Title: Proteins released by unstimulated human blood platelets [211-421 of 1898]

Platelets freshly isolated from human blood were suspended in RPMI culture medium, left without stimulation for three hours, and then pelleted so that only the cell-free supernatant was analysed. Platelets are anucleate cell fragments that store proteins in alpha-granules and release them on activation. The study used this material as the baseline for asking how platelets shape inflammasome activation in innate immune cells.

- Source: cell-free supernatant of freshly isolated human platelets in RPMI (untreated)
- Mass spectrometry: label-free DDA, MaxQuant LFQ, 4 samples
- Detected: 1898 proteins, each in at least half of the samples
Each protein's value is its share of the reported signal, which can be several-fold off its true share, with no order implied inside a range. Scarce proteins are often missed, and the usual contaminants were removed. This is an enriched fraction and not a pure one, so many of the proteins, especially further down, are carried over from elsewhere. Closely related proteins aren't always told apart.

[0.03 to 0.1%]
gene_name	description	known_location
ACTR2	Actin-related protein 2	cytoplasm and cytoskeleton
AMBP	Protein AMBP	secreted and endoplasmic reticulum
ANGPT1	Angiopoietin-1	secreted
CCT8	T-complex protein 1 subunit theta	cytoplasm and cytoskeleton
CD36	Platelet glycoprotein 4	cell membrane and membrane raft
CD5L	CD5 antigen-like	secreted and cytoplasm
CTSA	Lysosomal protective protein	lysosome
DIAPH1	Protein diaphanous homolog 1	cell membrane and cell projection
DNM1L	Dynamin-1-like protein	cytoplasm and cytosol
EHD1	EH domain-containing protein 1	recycling endosome membrane and early endosome membrane
HK1	Hexokinase-1	mitochondrion and cytoplasm
IDH2	Isocitrate dehydrogenase [NADP], mitochondrial	mitochondrion
IGKV2D-29/IGKV2-29/IGKV2D-26	Immunoglobulin kappa variable 2D-29	secreted and cell membrane
ITGA6	Integrin alpha-6	cell membrane
JUP	Junction plakoglobin	cell junction and adherens junction
LGALSL	Galectin-related protein	
MAPRE1	Microtubule-associated protein RP/EB family member 1	cytoplasm and cytoskeleton
MDH2	Malate dehydrogenase, mitochondrial	mitochondrion
MTPN	Myotrophin	cytoplasm and nucleus
PDIA4	Protein disulfide-isomerase A4	endoplasmic reticulum and melanosome
PTPN6	Tyrosine-protein phosphatase non-receptor type 6	cytoplasm and nucleus
S100A4	Protein S100-A4	secreted and nucleus
S100A6	Protein S100-A6	nucleus and cytoplasm
SEPTIN7	Septin-7	cytoplasm and chromosome
STIP1	Stress-induced-phosphoprotein 1	cytoplasm and nucleus
STXBP2	Syntaxin-binding protein 2	
TALDO1	Transaldolase	nucleus and cytoplasm
TUBB5	Tubulin beta-5 chain	cytoplasm and cytoskeleton
U2SURP	U2 snRNP-associated SURP motif-containing protein	nucleus
YWHAB	14-3-3 protein beta/alpha	cytoplasm and melanosome

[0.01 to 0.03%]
gene	name	known_location
ACLY	ATP-citrate synthase	cytoplasm and cytosol
ADAM10	Disintegrin and metalloproteinase domain-containing protein 10	cell membrane and Golgi
ADH5	Alcohol dehydrogenase class-3	cytoplasm
AGT	Angiotensinogen	secreted
ALOX12	Polyunsaturated fatty acid lipoxygenase ALOX12	cytoplasm and cytosol
ANXA5	Annexin A5	
ANXA7	Annexin A7	
APCS	Serum amyloid P-component	secreted
APLP2	Amyloid beta precursor like protein 2	cell membrane and nucleus
ARF1/ARF3/ARF2	ADP-ribosylation factor 1	Golgi and synapse
ARHGAP1	Rho GTPase-activating protein 1	cytoplasm
ARHGAP18	Rho GTPase-activating protein 18	cytoplasm
ARHGDIA	Rho GDP-dissociation inhibitor 1	cytoplasm
ARPC3	Actin-related protein 2/3 complex subunit 3	cytoplasm and cytoskeleton
ARRB1	Beta-arrestin-1	cytoplasm and nucleus
ATP2A2	Sarcoplasmic/endoplasmic reticulum calcium ATPase 2	endoplasmic reticulum and sarcoplasmic reticulum membrane
ATP5F1B	ATP synthase F(1) complex subunit beta, mitochondrial	mitochondrion
BCAP31	B-cell receptor-associated protein 31	endoplasmic reticulum
BLMH	Bleomycin hydrolase	cytoplasm and cytoplasmic granule
BTK	Tyrosine-protein kinase BTK	cytoplasm and cell membrane
C1S	Complement C1s subcomponent	secreted and cell surface
C4BPA	C4b-binding protein alpha chain	secreted
C6	Complement component C6	secreted and target cell membrane
C9	Complement component C9	secreted and target cell membrane
CA1	Carbonic anhydrase 1	cytoplasm
CAPNS1	Calpain small subunit 1	cytoplasm and cell membrane
CAPZA1	F-actin-capping protein subunit alpha-1	cytoplasm and cytoskeleton
CAPZA2	F-actin-capping protein subunit alpha-2	
CCT2	T-complex protein 1 subunit beta	cytoplasm
CCT3	T-complex protein 1 subunit gamma	cytoplasm
CCT4	T-complex protein 1 subunit delta	cytoplasm and melanosome
CCT5	T-complex protein 1 subunit epsilon	cytoplasm and cytoskeleton
CCT6A	T-complex protein 1 subunit zeta	cytoplasm
CCT7	T-complex protein 1 subunit eta	cytoplasm
CD47	Leukocyte surface antigen CD47	cell membrane
CDC42	Cell division control protein 42 homolog	cell membrane and midbody
CFI	Complement factor I	secreted and extracellular space
CFP	Properdin	secreted
CLEC1B	C-type lectin domain family 1 member B	membrane
CLIC4	Chloride intracellular channel protein 4	cytoplasm and cytoskeleton
CLTA	Clathrin light chain A	cytoplasmic vesicle membrane and membrane
CORO1B	Coronin-1B	cytoplasm and cytoskeleton
CS	Citrate synthase, mitochondrial	mitochondrion
CTSD	Cathepsin D	lysosome and melanosome
CTSW	Cathepsin W	endoplasmic reticulum
CYB5R3	NADH-cytochrome b5 reductase 3	endoplasmic reticulum and mitochondrion
DARS1	Aspartate--tRNA ligase, cytoplasmic	cytoplasm and cytosol
DBN1	Drebrin	cytoplasm and cell projection
DBNL	Drebrin-like protein	cytoplasm and cytoskeleton
DCTN1	Dynactin subunit 1	cytoplasm and cytoskeleton
DMTN	Dematin	cytoplasm and cytosol
DSTN	Destrin	
ECM1	Extracellular matrix protein 1	secreted and extracellular space
EEF1G	Elongation factor 1-gamma	
EFEMP1	EGF-containing fibulin-like extracellular matrix protein 1	secreted and extracellular space
EHD3	EH domain-containing protein 3	recycling endosome membrane and cell membrane
EIF4A1	Eukaryotic initiation factor 4A-I	cytoplasm and perinuclear region
EIF5A	Eukaryotic translation initiation factor 5A-1	cytoplasm and nucleus
ESAM	Endothelial cell-selective adhesion molecule	cell junction and adherens junction
F11R	Junctional adhesion molecule A	cell junction and tight junction
F12	Coagulation factor XII	secreted
FABP5	Fatty acid-binding protein 5	cytoplasm and nucleus
FASN	Fatty acid synthase	cytoplasm and melanosome
FHOD1	FH1/FH2 domain-containing protein 1	cytoplasm and cytoskeleton
FYB1	FYN-binding protein 1	cytoplasm and nucleus
G6PD	Glucose-6-phosphate 1-dehydrogenase	cytoplasm and cytosol
GDI1	Rab GDP dissociation inhibitor alpha	cytoplasm and Golgi
GNAI2	Guanine nucleotide-binding protein G(i) subunit alpha-2	cytoplasm and cytoskeleton
GNAQ	Guanine nucleotide-binding protein G(q) subunit alpha	cell membrane and Golgi
GNB1	Guanine nucleotide-binding protein G(I)/G(S)/G(T) subunit beta-1	
GP6	Platelet glycoprotein VI	cell membrane
GPD2	Glycerol-3-phosphate dehydrogenase, mitochondrial	mitochondrion
GRB2	Growth factor receptor-bound protein 2	nucleus and cytoplasm
GSR	Glutathione reductase, mitochondrial	mitochondrion and cytoplasm
HLA-C	HLA class I histocompatibility antigen, C alpha chain	cell membrane and endoplasmic reticulum
HSD17B4	Peroxisomal multifunctional enzyme type 2	peroxisome
HSPA4	Heat shock 70 kDa protein 4	cytoplasm
HSPA9	Stress-70 protein, mitochondrial	mitochondrion and nucleus
IDH1	Isocitrate dehydrogenase [NADP] cytoplasmic	cytoplasm and cytosol
IGHV1-69	Immunoglobulin heavy variable 1-69	secreted and cell membrane
IGHV3OR16-9	Immunoglobulin heavy variable 3/OR16-9 (non-functional)	
IGKV4-1	Immunoglobulin kappa variable 4-1	secreted and cell membrane
IGLV1-51	Immunoglobulin lambda variable 1-51	secreted and cell membrane
IGLV3-1	Immunoglobulin lambda variable 3-1	secreted and cell membrane
IGLV3-25/IGLV3-27/IGLV3-16	Immunoglobulin lambda variable 3-25	secreted and cell membrane
INF2	Inverted formin-2	cytoplasm and perinuclear region
ITIH1	Inter-alpha-trypsin inhibitor heavy chain H1	secreted
JCHAIN	Immunoglobulin J chain	secreted
KIF2A	Kinesin-like protein KIF2A	cytoplasm and cytoskeleton
KLKB1	Plasma kallikrein	secreted
KPNB1	Importin subunit beta-1	cytoplasm and nucleus
LGALS3BP	Galectin-3-binding protein	secreted and extracellular space
LOXL3	Lysyl oxidase homolog 3	secreted and extracellular space
LRBA	Lipopolysaccharide-responsive and beige-like anchor protein	cell membrane and endoplasmic reticulum
LY6G6F	Lymphocyte antigen 6 complex locus protein G6f	cell membrane
LYZ	Lysozyme C	secreted
MAN2A1	Alpha-mannosidase 2	Golgi
MANF	Mesencephalic astrocyte-derived neurotrophic factor	secreted and endoplasmic reticulum
MAPRE2	Microtubule-associated protein RP/EB family member 2	cytoplasm and cytoskeleton
MDH1	Malate dehydrogenase, cytoplasmic	cytoplasm and cytosol
MTHFD1	C-1-tetrahydrofolate synthase, cytoplasmic	cytoplasm
MYL9	Myosin regulatory light polypeptide 9	cytoplasm and cytoskeleton
MYLK	Myosin light chain kinase, smooth muscle	cytoplasm and cell projection
NPEPPS	Puromycin-sensitive aminopeptidase	cytoplasm and cytosol
ORM2	Alpha-1-acid glycoprotein 2	secreted
PCBP1	Poly(rC)-binding protein 1	nucleus and cytoplasm
PCSK6	Proprotein convertase subtilisin/kexin type 6	secreted and endoplasmic reticulum
PDCD6IP	Programmed cell death 6-interacting protein	cytoplasm and cytosol
PDE5A	cGMP-specific 3',5'-cyclic phosphodiesterase	
PDGFB	Platelet-derived growth factor subunit B	secreted
PDIA5	Protein disulfide-isomerase A5	endoplasmic reticulum
PDIA6	Protein disulfide-isomerase A6	endoplasmic reticulum and cell membrane
PDLIM5	PDZ and LIM domain protein 5	postsynaptic density and presynapse
PDLIM7	PDZ and LIM domain protein 7	cytoplasm and cytoskeleton
PEBP1	Phosphatidylethanolamine-binding protein 1	cytoplasm
PFKP	ATP-dependent 6-phosphofructokinase, platelet type	cytoplasm
PGM1	Phosphoglucomutase-1	cytoplasm
PIP4K2A	Phosphatidylinositol 5-phosphate 4-kinase type-2 alpha	cell membrane and nucleus
PLXDC2	Plexin domain-containing protein 2	membrane
PON1	Serum paraoxonase/arylesterase 1	secreted and extracellular space
PPIF	Peptidyl-prolyl cis-trans isomerase F, mitochondrial	mitochondrion
PPM1L	Protein phosphatase 1L	membrane
PPP2R1A	Serine/threonine-protein phosphatase 2A 65 kDa regulatory subunit A alpha isoform	cytoplasm and nucleus
PRDX3	Thioredoxin-dependent peroxide reductase, mitochondrial	mitochondrion and cytoplasm
PRKAR1A	cAMP-dependent protein kinase type I-alpha regulatory subunit	cell membrane
PRKCSH	Glucosidase 2 subunit beta	endoplasmic reticulum
PSMA1	Proteasome subunit alpha type-1	cytoplasm and nucleus
PSME1	Proteasome activator complex subunit 1	
PSTPIP2	Proline-serine-threonine phosphatase-interacting protein 2	cytoplasm and membrane
PTGS1	Prostaglandin G/H synthase 1	microsome membrane and endoplasmic reticulum
PTPN12	Tyrosine-protein phosphatase non-receptor type 12	cytoplasm and cell junction
PTPRJ	Receptor-type tyrosine-protein phosphatase eta	cell membrane and cell projection
PYGL	Glycogen phosphorylase, liver form	cytoplasm and cytosol
QSOX1	Sulfhydryl oxidase 1	Golgi and secreted
RAB14	Ras-related protein Rab-14	recycling endosome and early endosome membrane
RAB1A	Ras-related protein Rab-1A	Golgi and endoplasmic reticulum
RAB6D	Ras-related protein Rab-6D	
RAB7A	Ras-related protein Rab-7a	cytoplasmic vesicle and phagosome membrane
RAB8A	Ras-related protein Rab-8A	cell membrane and Golgi
RAN	GTP-binding nuclear protein Ran	nucleus and cytoplasm
RASA3	Ras GTPase-activating protein 3	cell membrane
RASGRP2	RAS guanyl-releasing protein 2	cytoplasm and cytosol
RBP4	Retinol-binding protein 4	secreted
RHOA	Transforming protein RhoA	cell membrane and cytoplasm
RNH1	Ribonuclease inhibitor	cytoplasm and nucleus
S100A8	Protein S100-A8	secreted and cytoplasm
S100A9	Protein S100-A9	secreted and cytoplasm
SACM1L	Phosphatidylinositol-3-phosphatase SAC1	endoplasmic reticulum and Golgi
SDC4	Syndecan-4	membrane and secreted
SEPTIN11	Septin-11	cytoplasm and cytoskeleton
SEPTIN2	Septin-2	cytoplasm and cytoskeleton
SERPIND1	Heparin cofactor 2	
SERPINF1	Pigment epithelium-derived factor	secreted and melanosome
SFN	14-3-3 protein sigma	cytoplasm and nucleus
SH3BGRL	Adapter SH3BGRL	cytoplasm and cytosol
SKAP2	Src kinase-associated phosphoprotein 2	cytoplasm
SNAP23	Synaptosomal-associated protein 23	cell membrane and synapse
SPTBN1	Spectrin beta chain, non-erythrocytic 1	cytoplasm and cytoskeleton
STIM1	Stromal interaction molecule 1	cell membrane and endoplasmic reticulum
STX11	Syntaxin-11	membrane and Golgi
SYTL4	Synaptotagmin-like protein 4	membrane and cell membrane
TBXAS1	Thromboxane-A synthase	endoplasmic reticulum
TCP1	T-complex protein 1 subunit alpha	cytoplasm and cytosol
TMOD3	Tropomodulin-3	cytoplasm and cytoskeleton
TPP2	Tripeptidyl-peptidase 2	cytoplasm and nucleus
TTR	Transthyretin	secreted and cytoplasm
TUBA8	Tubulin alpha-8 chain	cytoplasm and cytoskeleton
TWF2	Twinfilin-2	cytoplasm and cytoskeleton
TXNDC5	Thioredoxin domain-containing protein 5	endoplasmic reticulum
TYMP	Thymidine phosphorylase	
UBA1	Ubiquitin-like modifier-activating enzyme 1	cytoplasm and mitochondrion
UGP2	UTP--glucose-1-phosphate uridylyltransferase	cytoplasm
UNC13D	Protein unc-13 homolog D	cytoplasm and membrane
VAPA	Vesicle-associated membrane protein-associated protein A	endoplasmic reticulum and cell membrane
VDAC2	Non-selective voltage-gated ion channel VDAC2	mitochondrion and membrane
VDAC3	Non-selective voltage-gated ion channel VDAC3	mitochondrion and membrane
VEGFC	Vascular endothelial growth factor C	secreted
VIM	Vimentin	cytoplasm and cytoskeleton
WDR44	WD repeat-containing protein 44	cytoplasm and cytosol
YARS1	Tyrosine--tRNA ligase, cytoplasmic	cytoplasm and nucleus
YWHAQ	14-3-3 protein theta	cytoplasm